## Aspartate carbamoyltransferase catalytic subunit (pyrB), Yersinia pestis

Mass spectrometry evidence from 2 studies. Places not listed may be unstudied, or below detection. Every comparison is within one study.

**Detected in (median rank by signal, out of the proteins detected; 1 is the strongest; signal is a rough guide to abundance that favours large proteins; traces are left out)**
  flea proventriculus (Yersinia pestis with Xenopsylla cheopis) [#260 of 1300 (1 study)]
  cultured cells [#340 of 1600 (1 study)]

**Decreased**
  Yersinia pestis KIM10+ grown in LB broth at 37 °C to mid-exponential phase; hdfR deletion vs wild type, grown at 37 °C: 2-fold (n=5)